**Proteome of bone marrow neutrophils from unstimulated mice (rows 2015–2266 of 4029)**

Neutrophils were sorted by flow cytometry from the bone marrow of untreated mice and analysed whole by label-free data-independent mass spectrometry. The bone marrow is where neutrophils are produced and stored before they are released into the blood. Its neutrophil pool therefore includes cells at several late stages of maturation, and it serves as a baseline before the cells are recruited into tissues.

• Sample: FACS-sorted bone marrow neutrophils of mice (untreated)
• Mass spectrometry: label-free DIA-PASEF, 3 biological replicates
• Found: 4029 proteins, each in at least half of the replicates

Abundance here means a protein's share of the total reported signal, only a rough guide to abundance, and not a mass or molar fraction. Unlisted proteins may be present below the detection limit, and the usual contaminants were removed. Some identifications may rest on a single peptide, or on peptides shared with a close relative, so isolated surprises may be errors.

| gene | description | abundance (ppm) | seen in |
| --- | --- | --- | --- |
| Itgb1 | Integrin beta-1 | 47 | 3/3 |
| Mark2 | Serine/threonine-protein kinase MARK2 | 47 | 3/3 |
| Gtf2f1 | General transcription factor IIF subunit 1 | 47 | 3/3 |
| Sord | Sorbitol dehydrogenase | 47 | 3/3 |
| Prkacb | cAMP-dependent protein kinase catalytic subunit beta | 47 | 3/3 |
| Ufc1 | Ubiquitin-fold modifier-conjugating enzyme 1 | 47 | 3/3 |
| Zc3h15 | Zinc finger CCCH domain-containing protein 15 | 47 | 3/3 |
| Rragc | Ras-related GTP-binding protein C | 47 | 3/3 |
| Kmt5a | N-lysine methyltransferase KMT5A | 47 | 3/3 |
| Dhrs9 | Dehydrogenase/reductase SDR family member 9 | 47 | 3/3 |
| Cyb5r4 | Cytochrome b5 reductase 4 | 47 | 3/3 |
| Glrx5 | Glutaredoxin-related protein 5, mitochondrial | 47 | 3/3 |
| Dync1li2 | Cytoplasmic dynein 1 light intermediate chain 2 | 47 | 3/3 |
| Cherp | Calcium homeostasis endoplasmic reticulum protein | 47 | 3/3 |
| Rbm22 | Pre-mRNA-splicing factor RBM22 | 47 | 3/3 |
| Casp1 | Caspase-1 | 47 | 3/3 |
| Rasa3 | Ras GTPase-activating protein 3 | 47 | 3/3 |
| Ubl3 | Ubiquitin-like protein 3 | 47 | 3/3 |
| Pold1 | DNA polymerase delta catalytic subunit | 47 | 3/3 |
| Itih5 | Inter-alpha-trypsin inhibitor heavy chain H5 | 47 | 3/3 |
| Specc1 | Cytospin-B | 47 | 3/3 |
| Ppp1r9b | Neurabin-2 | 47 | 3/3 |
| Lrrk2 | Leucine-rich repeat serine/threonine-protein kinase 2 | 47 | 3/3 |
| Rap2b | Ras-related protein Rap-2b | 47 | 3/3 |
| Rangap1 | Ran GTPase-activating protein 1 | 46 | 3/3 |
| Emc1 | ER membrane protein complex subunit 1 | 46 | 3/3 |
| Hacd2 | Very-long-chain (3R)-3-hydroxyacyl-CoA dehydratase 2 | 46 | 3/3 |
| Emilin2 | EMILIN-2 | 46 | 3/3 |
| Ikbkb | Inhibitor of nuclear factor kappa-B kinase subunit beta | 46 | 3/3 |
| Txnl4a | Thioredoxin-like protein 4A | 46 | 3/3 |
| Ripor2 | Rho family-interacting cell polarization regulator 2 | 46 | 3/3 |
| Epb41 | Protein 4.1 | 46 | 3/3 |
| Agfg1 | Arf-GAP domain and FG repeat-containing protein 1 | 46 | 3/3 |
| Ppp6r3 | Serine/threonine-protein phosphatase 6 regulatory subunit 3 | 46 | 3/3 |
| Acad9 | Complex I assembly factor ACAD9, mitochondrial | 46 | 3/3 |
| Ptpn7 | Tyrosine-protein phosphatase non-receptor type 7 | 46 | 3/3 |
| Nup88 | Nuclear pore complex protein Nup88 | 46 | 3/3 |
| Ndufb5 | NADH dehydrogenase [ubiquinone] 1 beta subcomplex subunit 5, mitochondrial | 46 | 3/3 |
| Prkag1 | 5'-AMP-activated protein kinase subunit gamma-1 | 46 | 3/3 |
| Cd9 | CD9 antigen | 46 | 3/3 |
| Shmt1 | Serine hydroxymethyltransferase, cytosolic | 46 | 3/3 |
| Nup155 | Nuclear pore complex protein Nup155 | 46 | 3/3 |
| Mgat2 | Alpha-1,6-mannosyl-glycoprotein 2-beta-N-acetylglucosaminyltransferase | 46 | 3/3 |
| Isyna1 | Inositol-3-phosphate synthase 1 | 46 | 3/3 |
| Acadvl | Very long-chain specific acyl-CoA dehydrogenase, mitochondrial | 46 | 3/3 |
| Antxr2 | Anthrax toxin receptor 2 | 46 | 3/3 |
| Ist1 | IST1 homolog | 46 | 3/3 |
| Tnpo3 | Transportin-3 | 46 | 3/3 |
| Aup1 | Lipid droplet-regulating VLDL assembly factor AUP1 | 46 | 3/3 |
| Galnt2 | Polypeptide N-acetylgalactosaminyltransferase 2 | 46 | 3/3 |
| Dera | Deoxyribose-phosphate aldolase | 46 | 3/3 |
| Gtf2i | General transcription factor II-I | 46 | 3/3 |
| Mrps22 | Small ribosomal subunit protein mS22 | 46 | 3/3 |
| Trappc2l | Trafficking protein particle complex subunit 2-like protein | 46 | 3/3 |
| Igbp1 | Immunoglobulin-binding protein 1 | 46 | 3/3 |
| Fam98b | Protein FAM98B | 46 | 3/3 |
| Ociad1 | OCIA domain-containing protein 1 | 45 | 3/3 |
| Abhd16a | Phosphatidylserine lipase ABHD16A | 45 | 3/3 |
| Rpl21 | Large ribosomal subunit protein eL21 | 45 | 3/3 |
| Anxa4 | Annexin A4 | 45 | 3/3 |
| Gc | Vitamin D-binding protein | 45 | 3/3 |
| Lamtor5 | Ragulator complex protein LAMTOR5 | 45 | 3/3 |
| Clpp | ATP-dependent Clp protease proteolytic subunit, mitochondrial | 45 | 3/3 |
| Eif3m | Eukaryotic translation initiation factor 3 subunit M | 45 | 3/3 |
| Acot8 | Acyl-coenzyme A thioesterase 8 | 45 | 3/3 |
| Pstpip2 | Proline-serine-threonine phosphatase-interacting protein 2 | 45 | 3/3 |
| Irak3 | Interleukin-1 receptor-associated kinase 3 | 45 | 3/3 |
| Osbpl9 | Oxysterol-binding protein-related protein 9 | 45 | 3/3 |
| Mien1 | Migration and invasion enhancer 1 | 45 | 3/3 |
| Prcp | Lysosomal Pro-X carboxypeptidase | 45 | 3/3 |
| Ivd | Isovaleryl-CoA dehydrogenase, mitochondrial | 45 | 3/3 |
| Rpl38 | Large ribosomal subunit protein eL38 | 45 | 3/3 |
| Bri3bp | BRI3-binding protein | 45 | 3/3 |
| Tbc1d2 | TBC1 domain family member 2A | 45 | 3/3 |
| Ddx42 | ATP-dependent RNA helicase DDX42 | 45 | 3/3 |
| Gid8 | Glucose-induced degradation protein 8 homolog | 45 | 3/3 |
| Pdcd4 | Programmed cell death protein 4 | 45 | 3/3 |
| Arrb1 | Beta-arrestin-1 | 45 | 3/3 |
| Il18bp | Interleukin-18-binding protein | 45 | 3/3 |
| Atl3 | Atlastin-3 | 45 | 3/3 |
| Luc7l | Putative RNA-binding protein Luc7-like 1 | 45 | 3/3 |
| Apoo | MICOS complex subunit Mic26 | 45 | 3/3 |
| Smpdl3a | Cyclic GMP-AMP phosphodiesterase SMPDL3A | 45 | 3/3 |
| Fes | Tyrosine-protein kinase Fes/Fps | 45 | 3/3 |
| Clec2d | C-type lectin domain family 2 member D | 45 | 3/3 |
| Ccr1 | C-C chemokine receptor type 1 | 45 | 3/3 |
| Gspt1 | Eukaryotic peptide chain release factor GTP-binding subunit ERF3A | 45 | 3/3 |
| Il1rap | Interleukin-1 receptor accessory protein | 44 | 3/3 |
| Myh10 | Myosin-10 | 44 | 3/3 |
| Nlrx1 | NLR family member X1 | 44 | 3/3 |
| Csf2ra | Granulocyte-macrophage colony-stimulating factor receptor subunit alpha | 44 | 3/3 |
| Atad1 | Outer mitochondrial transmembrane helix translocase | 44 | 3/3 |
| Cd93 | Complement component C1q receptor | 44 | 3/3 |
| Aacs | Acetoacetyl-CoA synthetase | 44 | 3/3 |
| Abcd2 | ATP-binding cassette sub-family D member 2 | 44 | 3/3 |
| Tgm2 | Protein-glutamine gamma-glutamyltransferase 2 | 44 | 3/3 |
| Dnm3 | Dynamin-3 | 44 | 3/3 |
| Ctse | Cathepsin E | 44 | 3/3 |
| Usp9x | Ubiquitin carboxyl-terminal hydrolase 9X | 44 | 3/3 |
| Gpd1l | Glycerol-3-phosphate dehydrogenase 1-like protein | 44 | 3/3 |
| Arl3 | ADP-ribosylation factor-like protein 3 | 44 | 3/3 |
| Nhp2 | H/ACA ribonucleoprotein complex subunit 2 | 44 | 3/3 |
| Ppie | Peptidyl-prolyl cis-trans isomerase E | 44 | 3/3 |
| Prmt5 | Protein arginine N-methyltransferase 5 | 44 | 3/3 |
| Cstf1 | Cleavage stimulation factor subunit 1 | 44 | 3/3 |
| Nipsnap2 | Protein NipSnap homolog 2 | 44 | 3/3 |
| Rab24 | Ras-related protein Rab-24 | 44 | 3/3 |
| Jpt1 | Jupiter microtubule associated homolog 1 | 44 | 3/3 |
| Map2k4 | Dual specificity mitogen-activated protein kinase kinase 4 | 44 | 3/3 |
| Ubxn7 | UBX domain-containing protein 7 | 44 | 3/3 |
| Prpf31 | U4/U6 small nuclear ribonucleoprotein Prp31 | 44 | 3/3 |
| Arhgap27 | Rho GTPase-activating protein 27 | 44 | 3/3 |
| Rab5b | Ras-related protein Rab-5B | 44 | 3/3 |
| Tax1bp3 | Tax1-binding protein 3 | 44 | 3/3 |
| Gusb | Beta-glucuronidase | 44 | 3/3 |
| Clec10a | C-type lectin domain family 10 member A | 44 | 3/3 |
| Ak3 | GTP:AMP phosphotransferase AK3, mitochondrial | 44 | 3/3 |
| Tmem167a | Protein kish-A | 44 | 3/3 |
| Sephs1 | Selenide, water dikinase 1 | 44 | 3/3 |
| Ctnnd1 | Catenin delta-1 | 44 | 3/3 |
| Fkbp8 | Peptidyl-prolyl cis-trans isomerase FKBP8 | 44 | 3/3 |
| Ctnnbl1 | Beta-catenin-like protein 1 | 44 | 3/3 |
| Apoh | Beta-2-glycoprotein 1 | 43 | 3/3 |
| Mettl26 | Methyltransferase-like 26 | 43 | 3/3 |
| Pik3r4 | Phosphoinositide 3-kinase regulatory subunit 4 | 43 | 3/3 |
| Milr1 | Allergin-1 | 43 | 3/3 |
| Cgas | Cyclic GMP-AMP synthase | 43 | 3/3 |
| Slc35a3 | UDP-N-acetylglucosamine transporter | 43 | 3/3 |
| Vps37b | Vacuolar protein sorting-associated protein 37B | 43 | 3/3 |
| Aldh6a1 | Methylmalonate-semialdehyde/malonate-semialdehyde dehydrogenase [acylating], mitochondrial | 43 | 3/3 |
| Derpc | Decreased expression in renal and prostate cancer protein | 43 | 3/3 |
| Gripap1 | GRIP1-associated protein 1 | 43 | 3/3 |
| Vta1 | Vacuolar protein sorting-associated protein VTA1 homolog | 43 | 3/3 |
| Pld3 | 5'-3' exonuclease PLD3 | 43 | 3/3 |
| Tmem30a | Cell cycle control protein 50A | 43 | 3/3 |
| Gtpbp2 | GTP-binding protein 2 | 43 | 3/3 |
| Tagln | Transgelin | 43 | 3/3 |
| Pls3 | Plastin-3 | 43 | 3/3 |
| Fahd2a | Oxaloacetate tautomerase Fahd2a, mitochondrial | 43 | 3/3 |
| Gls | Glutaminase kidney isoform, mitochondrial | 43 | 3/3 |
| Drg1 | Developmentally-regulated GTP-binding protein 1 | 43 | 3/3 |
| Gfpt1 | Glutamine--fructose-6-phosphate aminotransferase [isomerizing] 1 | 43 | 3/3 |
| Ik | Protein Red | 43 | 3/3 |
| Ctps1 | CTP synthase 1 | 43 | 3/3 |
| Lrpap1 | Alpha-2-macroglobulin receptor-associated protein | 43 | 3/3 |
| Gpaa1 | GPI-anchor transamidase component GPAA1 | 43 | 3/3 |
| Rbm10 | RNA-binding protein 10 | 43 | 3/3 |
| Commd3 | COMM domain-containing protein 3 | 43 | 3/3 |
| Sbf1 | Myotubularin-related protein 5 | 43 | 3/3 |
| Mospd2 | Motile sperm domain-containing protein 2 | 43 | 3/3 |
| Zc3h11a | Zinc finger CCCH domain-containing protein 11A | 43 | 3/3 |
| Kif2a | Kinesin-like protein KIF2A | 43 | 3/3 |
| Prrc2c | Protein PRRC2C | 43 | 3/3 |
| Larp4b | La-related protein 4B | 42 | 3/3 |
| Aldh18a1 | Delta-1-pyrroline-5-carboxylate synthase | 42 | 3/3 |
| Tomm34 | Mitochondrial import receptor subunit TOM34 | 42 | 3/3 |
| Gcn1 | Stalled ribosome sensor GCN1 | 42 | 3/3 |
| Bmx | Cytoplasmic tyrosine-protein kinase BMX | 42 | 3/3 |
| Bclaf1 | Bcl-2-associated transcription factor 1 | 42 | 3/3 |
| Kiaa0513 | Uncharacterized protein KIAA0513 | 42 | 3/3 |
| Cpsf3 | Cleavage and polyadenylation specificity factor subunit 3 | 42 | 3/3 |
| Ndufb3 | NADH dehydrogenase [ubiquinone] 1 beta subcomplex subunit 3 | 42 | 3/3 |
| Sar1a | Small COPII coat GTPase SAR1A | 42 | 3/3 |
| Tomm22 | Mitochondrial import receptor subunit TOM22 homolog | 42 | 3/3 |
| Ppp2r5e | Serine/threonine-protein phosphatase 2A 56 kDa regulatory subunit epsilon isoform | 42 | 3/3 |
| Ube2h | Ubiquitin-conjugating enzyme E2 H | 42 | 3/3 |
| Nek9 | Serine/threonine-protein kinase Nek9 | 42 | 3/3 |
| Sap30bp | SAP30-binding protein | 42 | 3/3 |
| Asl | Argininosuccinate lyase | 42 | 3/3 |
| Uba6 | Ubiquitin-like modifier-activating enzyme 6 | 42 | 3/3 |
| Macf1 | Microtubule-actin cross-linking factor 1, isoforms 1/2/3/4 | 42 | 3/3 |
| Inpp5b | Type II inositol 1,4,5-trisphosphate 5-phosphatase | 42 | 3/3 |
| Inpp1 | Inositol polyphosphate 1-phosphatase | 42 | 3/3 |
| Trip12 | E3 ubiquitin-protein ligase TRIP12 | 42 | 3/3 |
| Tspan14 | Tetraspanin-14 | 42 | 3/3 |
| Clec4a | C-type lectin domain family 4 member A | 42 | 3/3 |
| Vps11 | Vacuolar protein sorting-associated protein 11 homolog | 42 | 3/3 |
| Clns1a | Methylosome subunit pICln | 42 | 3/3 |
| Clic4 | Chloride intracellular channel protein 4 | 42 | 3/3 |
| Nt5e | 5'-nucleotidase | 42 | 3/3 |
| Rchy1 | RING finger and CHY zinc finger domain-containing protein 1 | 42 | 3/3 |
| Sart3 | Spliceosome associated factor 3, U4/U6 recycling protein | 42 | 3/3 |
| Timm10 | Mitochondrial import inner membrane translocase subunit Tim10 | 42 | 3/3 |
| Stat6 | Signal transducer and transcription activator 6 | 42 | 3/3 |
| Ppp3cb | Serine/threonine-protein phosphatase 2B catalytic subunit beta isoform | 41 | 3/3 |
| Cfh | Complement factor H | 41 | 3/3 |
| Eif4a2 | Eukaryotic initiation factor 4A-II | 41 | 3/3 |
| Lemd2 | LEM domain-containing protein 2 | 41 | 3/3 |
| Trappc4 | Trafficking protein particle complex subunit 4 | 41 | 3/3 |
| Pi4ka | Phosphatidylinositol 4-kinase alpha | 41 | 3/3 |
| Hacd3 | Very-long-chain (3R)-3-hydroxyacyl-CoA dehydratase 3 | 41 | 3/3 |
| Fam241a | Uncharacterized protein FAM241A | 41 | 3/3 |
| Borcs5 | BLOC-1-related complex subunit 5 | 41 | 3/3 |
| Arhgef7 | Rho guanine nucleotide exchange factor 7 | 41 | 3/3 |
| Xrn2 | 5'-3' exoribonuclease 2 | 41 | 3/3 |
| Psmb7 | Proteasome subunit beta type-7 | 41 | 3/3 |
| Pbrm1 | Protein polybromo-1 | 41 | 3/3 |
| Abhd5 | 1-acylglycerol-3-phosphate O-acyltransferase ABHD5 | 41 | 3/3 |
| Pak1 | Serine/threonine-protein kinase PAK 1 | 41 | 3/3 |
| Sparc | SPARC | 41 | 3/3 |
| Tubb4a | Tubulin beta-4A chain | 41 | 3/3 |
| Ndufa12 | NADH dehydrogenase [ubiquinone] 1 alpha subcomplex subunit 12 | 41 | 3/3 |
| Srpra | Signal recognition particle receptor subunit alpha | 41 | 3/3 |
| Ptpn18 | Tyrosine-protein phosphatase non-receptor type 18 | 41 | 3/3 |
| Rnf114 | E3 ubiquitin-protein ligase RNF114 | 41 | 3/3 |
| Fgb | Fibrinogen beta chain | 41 | 3/3 |
| Tram1 | Translocating chain-associated membrane protein 1 | 41 | 3/3 |
| Sppl2a | Signal peptide peptidase-like 2A | 41 | 3/3 |
| Akr7a2 | Aflatoxin B1 aldehyde reductase member 2 | 41 | 3/3 |
| Fgfr1op2 | FGFR1 oncogene partner 2 homolog | 41 | 3/3 |
| Ctss | Cathepsin S | 41 | 3/3 |
| Srp54 | Signal recognition particle subunit SRP54 | 41 | 3/3 |
| Acsl4 | Long-chain-fatty-acid--CoA ligase 4 | 41 | 3/3 |
| Arl6ip1 | ADP-ribosylation factor-like protein 6-interacting protein 1 | 41 | 3/3 |
| Micu2 | Calcium uptake protein 2, mitochondrial | 41 | 3/3 |
| Cops7b | COP9 signalosome complex subunit 7b | 41 | 3/3 |
| Fam177a1 | Protein FAM177A1 | 41 | 3/3 |
| Nemp1 | Nuclear envelope integral membrane protein 1 | 41 | 3/3 |
| Cdc40 | Pre-mRNA-processing factor 17 | 41 | 3/3 |
| Ndufa2 | NADH dehydrogenase [ubiquinone] 1 alpha subcomplex subunit 2 | 41 | 3/3 |
| Mapk13 | Mitogen-activated protein kinase 13 | 41 | 3/3 |
| Polr2k | DNA-directed RNA polymerases I, II, and III subunit RPABC4 | 41 | 3/3 |
| Scyl2 | SCY1-like protein 2 | 40 | 3/3 |
| Ptpn2 | Tyrosine-protein phosphatase non-receptor type 2 | 40 | 3/3 |
| Dmap1 | DNA methyltransferase 1-associated protein 1 | 40 | 3/3 |
| Mboat7 | Membrane-bound acylglycerophosphatidylinositol O-acyltransferase MBOAT7 | 40 | 3/3 |
| Rbm12 | RNA-binding protein 12 | 40 | 3/3 |
| Mcee | Methylmalonyl-CoA epimerase, mitochondrial | 40 | 3/3 |
| Abcb7 | Iron-sulfur clusters transporter ABCB7, mitochondrial | 40 | 3/3 |
| Pea15 | Astrocytic phosphoprotein PEA-15 | 40 | 3/3 |
| Vcpip1 | Deubiquitinating protein VCPIP1 | 40 | 3/3 |
| Exoc6 | Exocyst complex component 6 | 40 | 3/3 |
| Denr | Density-regulated protein | 40 | 3/3 |
| Ubqln4 | Ubiquilin-4 | 40 | 3/3 |
| Naa10 | N-alpha-acetyltransferase 10 | 40 | 3/3 |
| Celf1 | CUGBP Elav-like family member 1 | 40 | 3/3 |
| Mtch1 | Mitochondrial carrier homolog 1 | 40 | 3/3 |
| Timm50 | Mitochondrial import inner membrane translocase subunit TIM50 | 40 | 3/3 |
| Arhgef18 | Rho guanine nucleotide exchange factor 18 | 40 | 3/3 |
| Tubb3 | Tubulin beta-3 chain | 40 | 3/3 |
| Cnot1 | CCR4-NOT transcription complex subunit 1 | 40 | 3/3 |
| Synj2bp | Synaptojanin-2-binding protein | 40 | 2/3 |
| Hadh | Hydroxyacyl-coenzyme A dehydrogenase, mitochondrial | 40 | 3/3 |
| Letm1 | Mitochondrial proton/calcium exchanger protein | 40 | 3/3 |
| Ppme1 | Protein phosphatase methylesterase 1 | 40 | 3/3 |
| Bcap31 | B-cell receptor-associated protein 31 | 40 | 3/3 |
| Ier3ip1 | Immediate early response 3-interacting protein 1 | 40 | 3/3 |
| Plgrkt | Plasminogen receptor (KT) | 40 | 3/3 |
| Slc35b2 | Adenosine 3'-phospho 5'-phosphosulfate transporter 1 | 40 | 3/3 |
| Gps1 | COP9 signalosome complex subunit 1 | 40 | 3/3 |
| Ighg1 | Ig gamma-1 chain C region secreted form | 40 | 3/3 |
| Skic8 | Superkiller complex protein 8 | 40 | 3/3 |